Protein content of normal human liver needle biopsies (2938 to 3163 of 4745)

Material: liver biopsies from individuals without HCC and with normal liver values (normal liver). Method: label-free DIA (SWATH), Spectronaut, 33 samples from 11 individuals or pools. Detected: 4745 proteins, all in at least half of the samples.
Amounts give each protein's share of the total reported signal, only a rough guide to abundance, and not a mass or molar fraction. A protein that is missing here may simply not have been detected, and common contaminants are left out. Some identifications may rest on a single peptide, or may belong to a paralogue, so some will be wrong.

2938. Nck-associated protein 1 (NCKAP1) [Q9Y2A7]; 21 ppm, found in 32 of 33
2939. Mitochondrial import receptor subunit TOM6 homolog (TOMM6) [Q96B49]; 21 ppm, found in 17 of 33
2940. Prostaglandin E synthase 2 (PTGES2) [Q9H7Z7]; 21 ppm
2941. Protein CBFA2T3 (CBFA2T3) [O75081]; 21 ppm
2942. Serine/threonine-protein phosphatase 4 catalytic subunit (PPP4C) [P60510]; 21 ppm
2943. DNA topoisomerase 1 (TOP1) [P11387]; 21 ppm
2944. Peroxisomal membrane protein 11C (PEX11G) [Q96HA9]; 21 ppm
2945. Haptoglobin-related protein (HPR) [P00739]; 21 ppm, found in 29 of 33
2946. Ubiquinone biosynthesis O-methyltransferase, mitochondrial (COQ3) [Q9NZJ6]; 21 ppm
2947. Complement component C6 (C6) [P13671]; 21 ppm
2948. Cytochrome P450 20A1 (CYP20A1) [Q6UW02]; 21 ppm
2949. Early endosome antigen 1 (EEA1) [Q15075]; 21 ppm
2950. Large ribosomal subunit protein uL24m (MRPL24) [Q96A35]; 21 ppm, found in 29 of 33
2951. Heme oxygenase 2 (HMOX2) [P30519]; 21 ppm
2952. Golgi phosphoprotein 3 (GOLPH3) [Q9H4A6]; 21 ppm
2953. Cell cycle and apoptosis regulator protein 2 (CCAR2) [Q8N163]; 21 ppm
2954. Thioredoxin-related transmembrane protein 4 (TMX4) [Q9H1E5]; 21 ppm, found in 32 of 33
2955. Phospholipase B-like 1 (PLBD1) [Q6P4A8]; 21 ppm
2956. Sec1 family domain-containing protein 2 (SCFD2) [Q8WU76]; 21 ppm
2957. Large ribosomal subunit protein mL62 (MRPL58) [Q14197]; 21 ppm
2958. Pleckstrin homology domain-containing family O member 2 (PLEKHO2) [Q8TD55]; 21 ppm
2959. Zinc finger Ran-binding domain-containing protein 2 (ZRANB2) [O95218]; 21 ppm, found in 32 of 33
2960. Syntaxin-5 (STX5) [Q13190]; 21 ppm, found in 32 of 33
2961. Transmembrane protein 135 (TMEM135) [Q86UB9]; 21 ppm, found in 31 of 33
2962. TBC1 domain family member 17 (TBC1D17) [Q9HA65]; 21 ppm, found in 32 of 33
2963. Rho-related GTP-binding protein RhoC (RHOC) [P08134]; 21 ppm
2964. Protein phosphatase 1F (PPM1F) [P49593]; 21 ppm
2965. Mitochondrial Rho GTPase 2 (RHOT2) [Q8IXI1]; 21 ppm
2966. N-terminal Xaa-Pro-Lys N-methyltransferase 1 (NTMT1) [Q9BV86]; 21 ppm, found in 32 of 33
2967. Cathepsin F (CTSF) [Q9UBX1]; 21 ppm, found in 28 of 33
2968. Signal recognition particle subunit SRP54 (SRP54) [P61011]; 21 ppm
2969. V-type proton ATPase subunit d 1 (ATP6V0D1) [P61421]; 21 ppm
2970. Acylglycerol kinase, mitochondrial (AGK) [Q53H12]; 21 ppm
2971. Pyruvate dehydrogenase protein X component, mitochondrial (PDHX) [O00330]; 21 ppm
2972. D-2-hydroxyglutarate dehydrogenase, mitochondrial (D2HGDH) [Q8N465]; 21 ppm
2973. Small ribosomal subunit protein mS25 (MRPS25) [P82663]; 21 ppm, found in 32 of 33
2974. Acetyl-coenzyme A transporter 1 (SLC33A1) [O00400]; 21 ppm
2975. Delta-1-pyrroline-5-carboxylate synthase (ALDH18A1) [P54886]; 20 ppm
2976. WD repeat-containing protein 44 (WDR44) [Q5JSH3]; 20 ppm
2977. 3-oxo-5-alpha-steroid 4-dehydrogenase 2 (SRD5A2) [P31213]; 20 ppm, found in 27 of 33
2978. Ubiquitin-like modifier-activating enzyme 7 (UBA7) [P41226]; 20 ppm
2979. Phospholipid scramblase 4 (PLSCR4) [Q9NRQ2]; 20 ppm
2980. NEDD8-activating enzyme E1 regulatory subunit (NAE1) [Q13564]; 20 ppm
2981. Translocation protein SEC63 homolog (SEC63) [Q9UGP8]; 20 ppm
2982. Cleavage and polyadenylation specificity factor subunit 6 (CPSF6) [Q16630]; 20 ppm
2983. Protein mono-ADP-ribosyltransferase PARP9 (PARP9) [Q8IXQ6]; 20 ppm
2984. Arf-GAP with Rho-GAP domain, ANK repeat and PH domain-containing protein 1 (ARAP1) [Q96P48]; 20 ppm, found in 31 of 33
2985. Poly(U)-binding-splicing factor PUF60 (PUF60) [Q9UHX1]; 20 ppm
2986. Peroxisomal membrane protein PEX14 (PEX14) [O75381]; 20 ppm
2987. Centromere/kinetochore protein zw10 homolog (ZW10) [O43264]; 20 ppm
2988. Ragulator complex protein LAMTOR2 (LAMTOR2) [Q9Y2Q5]; 20 ppm
2989. Tyrosine--tRNA ligase, mitochondrial (YARS2) [Q9Y2Z4]; 20 ppm
2990. Ubiquitin carboxyl-terminal hydrolase isozyme L5 (UCHL5) [Q9Y5K5]; 20 ppm
2991. Selenoprotein H (SELENOH) [Q8IZQ5]; 20 ppm, found in 28 of 33
2992. Large ribosomal subunit protein mL49 (MRPL49) [Q13405]; 20 ppm
2993. Serine protease HTRA2, mitochondrial (HTRA2) [O43464]; 20 ppm
2994. Protein arginine N-methyltransferase 1 (PRMT1) [Q99873]; 20 ppm
2995. Arpin (ARPIN) [Q7Z6K5]; 20 ppm, found in 27 of 33
2996. Actin-binding LIM protein 3 (ABLIM3) [O94929]; 20 ppm
2997. BTB/POZ domain-containing protein KCTD12 (KCTD12) [Q96CX2]; 20 ppm
2998. Ras-related protein Ral-B (RALB) [P11234]; 20 ppm
2999. Sorting nexin-27 (SNX27) [Q96L92]; 20 ppm, found in 31 of 33
3000. Large ribosomal subunit protein bL19m (MRPL19) [P49406]; 20 ppm
3001. Chloride channel CLIC-like protein 1 (CLCC1) [Q96S66]; 20 ppm
3002. Phosphatidylserine synthase 1 (PTDSS1) [P48651]; 20 ppm, found in 26 of 33
3003. YTH domain-containing family protein 3 (YTHDF3) [Q7Z739]; 20 ppm
3004. Ran-binding protein 3 (RANBP3) [Q9H6Z4]; 20 ppm
3005. Trans-3-hydroxy-L-proline dehydratase (L3HYPDH) [Q96EM0]; 20 ppm, found in 32 of 33
3006. Cullin-4A (CUL4A) [Q13619]; 20 ppm
3007. Echinoderm microtubule-associated protein-like 2 (EML2) [O95834]; 20 ppm
3008. Thrombospondin-1 (THBS1) [P07996]; 20 ppm
3009. DnaJ homolog subfamily C member 7 (DNAJC7) [Q99615]; 20 ppm
3010. Cysteine-rich protein 1 (CRIP1) [P50238]; 20 ppm
3011. Acyl-coenzyme A thioesterase 8 (ACOT8) [O14734]; 20 ppm
3012. NADH dehydrogenase [ubiquinone] iron-sulfur protein 5 (NDUFS5) [O43920]; 20 ppm
3013. Dynactin subunit 4 (DCTN4) [Q9UJW0]; 20 ppm
3014. Chloride intracellular channel protein 2 (CLIC2) [O15247]; 20 ppm
3015. Anamorsin (CIAPIN1) [Q6FI81]; 20 ppm
3016. Protein kinase C beta type (PRKCB) [P05771]; 20 ppm, found in 31 of 33
3017. G-rich sequence factor 1 (GRSF1) [Q12849]; 20 ppm, found in 30 of 33
3018. 1-acyl-sn-glycerol-3-phosphate acyltransferase alpha (AGPAT1) [Q99943]; 20 ppm, found in 31 of 33
3019. Creatine kinase B-type (CKB) [P12277]; 20 ppm, found in 29 of 33
3020. ABC-type organic anion transporter ABCA8 (ABCA8) [O94911]; 20 ppm, found in 31 of 33
3021. Lipopolysaccharide-responsive and beige-like anchor protein (LRBA) [P50851]; 20 ppm
3022. Small ribosomal subunit protein mS39 (PTCD3) [Q96EY7]; 20 ppm, found in 32 of 33
3023. Transmembrane protein 263 (TMEM263) [Q8WUH6]; 20 ppm, found in 29 of 33
3024. Insulin-like growth factor-binding protein complex acid labile subunit (IGFALS) [P35858]; 20 ppm
3025. Arginine-hydroxylase NDUFAF5, mitochondrial (NDUFAF5) [Q5TEU4]; 20 ppm, found in 20 of 33
3026. Target of EGR1 protein 1 (TOE1) [Q96GM8]; 20 ppm, found in 24 of 33
3027. Protein ITPRID2 (ITPRID2) [P28290]; 20 ppm
3028. Integrin alpha-5 (ITGA5) [P08648]; 20 ppm
3029. Protein HGH1 homolog (HGH1) [Q9BTY7]; 20 ppm, found in 30 of 33
3030. RUN and FYVE domain-containing protein 1 (RUFY1) [Q96T51]; 20 ppm
3031. Ras-related protein Rab-35 (RAB35) [Q15286]; 20 ppm
3032. Carbonic anhydrase 5A, mitochondrial (CA5A) [P35218]; 20 ppm, found in 30 of 33
3033. Phosphatidylinositol transfer protein alpha isoform (PITPNA) [Q00169]; 20 ppm
3034. COP9 signalosome complex subunit 7a (COPS7A) [Q9UBW8]; 20 ppm
3035. Nucleoside diphosphate kinase 3 (NME3) [Q13232]; 20 ppm
3036. Phosphoinositide 3-kinase adapter protein 1 (PIK3AP1) [Q6ZUJ8]; 20 ppm
3037. TBC1 domain family member 9B (TBC1D9B) [Q66K14]; 20 ppm
3038. Dipeptidyl peptidase 8 (DPP8) [Q6V1X1]; 20 ppm, found in 20 of 33
3039. Epimerase family protein SDR39U1 (SDR39U1) [Q9NRG7]; 20 ppm
3040. E3 ubiquitin-protein ligase ZNRF2 (ZNRF2) [Q8NHG8]; 20 ppm, found in 22 of 33
3041. MAX gene-associated protein (MGA) [Q8IWI9]; 20 ppm, found in 30 of 33
3042. Pigment epithelium-derived factor (SERPINF1) [P36955]; 20 ppm
3043. E3 ubiquitin-protein ligase synoviolin (SYVN1) [Q86TM6]; 20 ppm, found in 32 of 33
3044. E3 ubiquitin-protein ligase RNF170 (RNF170) [Q96K19]; 20 ppm
3045. Acyl-coenzyme A thioesterase 11 (ACOT11) [Q8WXI4]; 20 ppm, found in 26 of 33
3046. BRISC and BRCA1-A complex member 1 (BABAM1) [Q9NWV8]; 20 ppm, found in 32 of 33
3047. CAAX prenyl protease 1 homolog (ZMPSTE24) [O75844]; 20 ppm
3048. Rab9 effector protein with kelch motifs (RABEPK) [Q7Z6M1]; 20 ppm, found in 29 of 33
3049. Complement factor H-related protein 5 (CFHR5) [Q9BXR6]; 20 ppm, found in 31 of 33
3050. Ran GTPase-activating protein 1 (RANGAP1) [P46060]; 20 ppm
3051. E3 ubiquitin-protein ligase listerin (LTN1) [O94822]; 20 ppm, found in 26 of 33
3052. Lysosomal Pro-X carboxypeptidase (PRCP) [P42785]; 20 ppm
3053. BRI3-binding protein (BRI3BP) [Q8WY22]; 20 ppm, found in 30 of 33
3054. Epidermal growth factor receptor substrate 15 (EPS15) [P42566]; 20 ppm
3055. Paraspeckle component 1 (PSPC1) [Q8WXF1]; 20 ppm, found in 31 of 33
3056. Transcription elongation factor SPT4 (SUPT4H1) [P63272]; 20 ppm, found in 23 of 33
3057. D-glutamate cyclase, mitochondrial (DGLUCY) [Q7Z3D6]; 20 ppm, found in 30 of 33
3058. Sulfate anion transporter 1 (SLC26A1) [Q9H2B4]; 19 ppm
3059. Ras-related protein Rab-33B (RAB33B) [Q9H082]; 19 ppm, found in 31 of 33
3060. Tubulin alpha chain-like 3 (TUBAL3) [A6NHL2]; 19 ppm, found in 20 of 33
3061. Casein kinase II subunit alpha' (CSNK2A2) [P19784]; 19 ppm, found in 25 of 33
3062. Vesicle transport through interaction with t-SNAREs homolog 1B (VTI1B) [Q9UEU0]; 19 ppm
3063. EMILIN-1 (EMILIN1) [Q9Y6C2]; 19 ppm
3064. Cysteine--tRNA ligase, cytoplasmic (CARS1) [P49589]; 19 ppm
3065. Ubiquitin carboxyl-terminal hydrolase 47 (USP47) [Q96K76]; 19 ppm
3066. LIM domain and actin-binding protein 1 (LIMA1) [Q9UHB6]; 19 ppm
3067. Serine/threonine-protein phosphatase 2B catalytic subunit beta isoform (PPP3CB) [P16298]; 19 ppm, found in 32 of 33
3068. Transmembrane protein 41B (TMEM41B) [Q5BJD5]; 19 ppm
3069. Hepatocyte growth factor-regulated tyrosine kinase substrate (HGS) [O14964]; 19 ppm
3070. Thimet oligopeptidase (THOP1) [P52888]; 19 ppm
3071. Sphingosine-1-phosphate lyase 1 (SGPL1) [O95470]; 19 ppm
3072. Mothers against decapentaplegic homolog 1 (SMAD1) [Q15797]; 19 ppm, found in 31 of 33
3073. Mitochondrial transcription rescue factor 1 (MTRES1) [Q9P0P8]; 19 ppm, found in 30 of 33
3074. Required for meiotic nuclear division protein 1 homolog (RMND1) [Q9NWS8]; 19 ppm
3075. Small ribosomal subunit protein bS16m (MRPS16) [Q9Y3D3]; 19 ppm, found in 26 of 33
3076. MICOS complex subunit MIC13 (MICOS13) [Q5XKP0]; 19 ppm
3077. WASH complex subunit 2C (WASHC2C) [Q9Y4E1]; 19 ppm
3078. Magnesium-dependent phosphatase 1 (MDP1) [Q86V88]; 19 ppm, found in 25 of 33
3079. Tetraspanin-9 (TSPAN9) [O75954]; 19 ppm
3080. Phosphatidylinositol 5-phosphate 4-kinase type-2 beta (PIP4K2B) [P78356]; 19 ppm, found in 30 of 33
3081. Immunoglobulin kappa variable 1D-33 (IGKV1D-33/IGKV1-33) [P01593]; 19 ppm, found in 22 of 33
3082. Mitofusin-2 (MFN2) [O95140]; 19 ppm
3083. Helicase MOV-10 (MOV10) [Q9HCE1]; 19 ppm
3084. Protein kinase C alpha type (PRKCA) [P17252]; 19 ppm, found in 27 of 33
3085. Inhibitor of nuclear factor kappa-B kinase subunit beta (IKBKB) [O14920]; 19 ppm, found in 21 of 33
3086. Acyl-CoA:lysophosphatidylglycerol acyltransferase 1 (LPGAT1) [Q92604]; 19 ppm
3087. Ubiquitin-like modifier-activating enzyme 5 (UBA5) [Q9GZZ9]; 19 ppm
3088. Spermidine synthase (SRM) [P19623]; 19 ppm
3089. Small ribosomal subunit protein bS1m (MRPS28) [Q9Y2Q9]; 19 ppm, found in 32 of 33
3090. NADH dehydrogenase [ubiquinone] 1 alpha subcomplex assembly factor 2 (NDUFAF2) [Q8N183]; 19 ppm
3091. tRNA methyltransferase 10 homolog C (TRMT10C) [Q7L0Y3]; 19 ppm
3092. ATP-dependent RNA helicase DDX42 (DDX42) [Q86XP3]; 19 ppm
3093. Eukaryotic translation initiation factor 4E-binding protein 2 (EIF4EBP2) [Q13542]; 19 ppm
3094. Proliferating cell nuclear antigen (PCNA) [P12004]; 19 ppm
3095. N-acyl-aromatic-L-amino acid amidohydrolase (carboxylate-forming) (ACY3) [Q96HD9]; 19 ppm
3096. Intermembrane lipid transfer protein VPS13A (VPS13A) [Q96RL7]; 19 ppm
3097. EH domain-containing protein 4 (EHD4) [Q9H223]; 19 ppm
3098. AP-4 complex subunit beta-1 (AP4B1) [Q9Y6B7]; 19 ppm, found in 20 of 33
3099. Immunoglobulin kappa variable 1-6 (IGKV1-6) [A0A0C4DH72]; 19 ppm, found in 23 of 33
3100. Small ribosomal subunit protein uS9m (MRPS9) [P82933]; 19 ppm, found in 32 of 33
3101. CCR4-NOT transcription complex subunit 6-like (CNOT6L) [Q96LI5]; 19 ppm, found in 25 of 33
3102. Histone deacetylase 1 (HDAC1) [Q13547]; 19 ppm, found in 31 of 33
3103. Stabilin-2 (STAB2) [Q8WWQ8]; 19 ppm
3104. mRNA export factor RAE1 (RAE1) [P78406]; 19 ppm
3105. Ubiquinol-cytochrome c reductase complex assembly factor 2 (UQCC2) [Q9BRT2]; 19 ppm
3106. Cancer-related nucleoside-triphosphatase (NTPCR) [Q9BSD7]; 19 ppm
3107. Protein numb homolog (NUMB) [P49757]; 19 ppm
3108. DCN1-like protein 1 (DCUN1D1) [Q96GG9]; 19 ppm
3109. Cleavage stimulation factor subunit 2 (CSTF2) [P33240]; 19 ppm
3110. Flavin-containing monooxygenase 1 (FMO1) [Q01740]; 19 ppm, found in 21 of 33
3111. SH2/SH3 adapter protein NCK1 (NCK1) [P16333]; 19 ppm
3112. Coronin-7 (CORO7) [P57737]; 19 ppm
3113. Receptor-type tyrosine-protein phosphatase C (PTPRC) [P08575]; 19 ppm
3114. Interferon regulatory factor 3 (IRF3) [Q14653]; 19 ppm, found in 25 of 33
3115. Hepatic triacylglycerol lipase (LIPC) [P11150]; 19 ppm, found in 30 of 33
3116. Adenylosuccinate synthetase isozyme 2 (ADSS2) [P30520]; 19 ppm
3117. N-acetylneuraminate lyase (NPL) [Q9BXD5]; 19 ppm
3118. CD9 antigen (CD9) [P21926]; 19 ppm, found in 28 of 33
3119. DCC-interacting protein 13-alpha (APPL1) [Q9UKG1]; 19 ppm
3120. Integrin-linked kinase-associated serine/threonine phosphatase 2C (ILKAP) [Q9H0C8]; 19 ppm, found in 31 of 33
3121. GTPase IMAP family member 1 (GIMAP1) [Q8WWP7]; 19 ppm
3122. FACT complex subunit SSRP1 (SSRP1) [Q08945]; 19 ppm
3123. Ubiquitin carboxyl-terminal hydrolase 9Y (USP9Y) [O00507]; 19 ppm
3124. Vacuolar-sorting protein SNF8 (SNF8) [Q96H20]; 19 ppm, found in 30 of 33
3125. LanC-like protein 2 (LANCL2) [Q9NS86]; 19 ppm
3126. Secretory carrier-associated membrane protein 3 (SCAMP3) [O14828]; 19 ppm, found in 30 of 33
3127. Tetratricopeptide repeat protein 33 (TTC33) [Q6PID6]; 19 ppm, found in 19 of 33
3128. Ufm1-specific protease 2 (UFSP2) [Q9NUQ7]; 19 ppm
3129. Plasma membrane calcium-transporting ATPase 3 (ATP2B3) [Q16720]; 19 ppm
3130. Factor VII-activating protease (HABP2) [Q14520]; 19 ppm, found in 31 of 33
3131. Hematopoietic lineage cell-specific protein (HCLS1) [P14317]; 19 ppm
3132. Protein FAM185A (FAM185A) [Q8N0U4]; 19 ppm
3133. GRAM domain-containing protein 4 (GRAMD4) [Q6IC98]; 19 ppm, found in 30 of 33
3134. Transcription and mRNA export factor ENY2 (ENY2) [Q9NPA8]; 19 ppm, found in 27 of 33
3135. Splicing factor 3B subunit 2 (SF3B2) [Q13435]; 19 ppm
3136. Polyribonucleotide nucleotidyltransferase 1, mitochondrial (PNPT1) [Q8TCS8]; 19 ppm
3137. EKC/KEOPS complex subunit LAGE3 (LAGE3) [Q14657]; 19 ppm, found in 32 of 33
3138. Dihydroorotate dehydrogenase (quinone), mitochondrial (DHODH) [Q02127]; 19 ppm
3139. Peroxisomal membrane protein 11A (PEX11A) [O75192]; 19 ppm
3140. Caveolin-1 (CAV1) [Q03135]; 19 ppm
3141. Kinesin-like protein KIF1C (KIF1C) [O43896]; 19 ppm, found in 31 of 33
3142. Phosphoserine phosphatase (PSPH) [P78330]; 18 ppm
3143. Nucleobindin-2 (NUCB2) [P80303]; 18 ppm, found in 32 of 33
3144. Small ribosomal subunit protein bS6m (MRPS6) [P82932]; 18 ppm, found in 22 of 33
3145. Hexokinase-3 (HK3) [P52790]; 18 ppm
3146. Phosphatidylcholine translocator ABCB4 (ABCB4) [P21439]; 18 ppm
3147. Translation initiation factor eIF2B subunit alpha (EIF2B1) [Q14232]; 18 ppm
3148. Superkiller complex protein 2 (SKIC2) [Q15477]; 18 ppm
3149. Dual specificity mitogen-activated protein kinase kinase 6 (MAP2K6) [P52564]; 18 ppm, found in 30 of 33
3150. Plasma kallikrein (KLKB1) [P03952]; 18 ppm
3151. H/ACA ribonucleoprotein complex subunit 2 (NHP2) [Q9NX24]; 18 ppm
3152. Large ribosomal subunit protein uL22m (MRPL22) [Q9NWU5]; 18 ppm, found in 30 of 33
3153. Ras-related protein Rab-9A (RAB9A) [P51151]; 18 ppm, found in 32 of 33
3154. Protein O-GlcNAcase (OGA) [O60502]; 18 ppm
3155. Transmembrane protein 256 (TMEM256) [Q8N2U0]; 18 ppm, found in 21 of 33
3156. Large ribosomal subunit protein uL11m (MRPL11) [Q9Y3B7]; 18 ppm, found in 32 of 33
3157. Annexin A9 (ANXA9) [O76027]; 18 ppm, found in 27 of 33
3158. Clathrin heavy chain 2 (CLTCL1) [P53675]; 18 ppm, found in 21 of 33
3159. Gamma-soluble NSF attachment protein (NAPG) [Q99747]; 18 ppm, found in 31 of 33
3160. Protein YIPF3 (YIPF3) [Q9GZM5]; 18 ppm, found in 26 of 33
3161. Small ribosomal subunit protein mS26 (MRPS26) [Q9BYN8]; 18 ppm, found in 24 of 33
3162. Guanylate kinase (GUK1) [Q16774]; 18 ppm
3163. Complement C2 (C2) [P06681]; 18 ppm, found in 31 of 33